Homo sapiens TNIP3 (TNFAIP3-interacting protein 3)

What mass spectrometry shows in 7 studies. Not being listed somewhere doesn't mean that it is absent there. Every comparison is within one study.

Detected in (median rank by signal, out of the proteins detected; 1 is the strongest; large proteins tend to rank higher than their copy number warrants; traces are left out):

left ventricle — #1900 of 6700 (2 studies, 1500 to 2300)
iPSC-derived macrophages — #3500 of 5300 (1 study)

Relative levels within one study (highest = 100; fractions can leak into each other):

SUM149PT cells 100, BT-20 cells 25, MDA-MB-157 cells 19, HCC1419 cells 18, down to MCF7 cells 14

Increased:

human iPSC-derived macrophages (KOLF2 line) differentiated in culture | LPS (6 h) vs unstimulated | 3.8x (n=3)
human iPSC-derived macrophages (KOLF2 line) differentiated in culture | LPS (24 h) vs unstimulated | 3.8x (n=3)
human monocyte-derived dendritic cells differentiated in culture from blood monocytes | LPS (4 h) vs untreated | quantified only in LPS 4 h (n=5)

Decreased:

human NCI-H1944 lung adenocarcinoma cells | IFN-γ (24 h) vs no IFN-γ, both with negative control siRNA | 1.4x (n=3)
human NCI-H1944 lung adenocarcinoma cells | IFN-γ (48 h) vs no IFN-γ, both with negative control siRNA | 1.6x (n=3)
human NCI-H1944 lung adenocarcinoma cells | IFN-γ (48 h) vs no IFN-γ, both with PTP4A1 siRNA | 1.4x (n=3)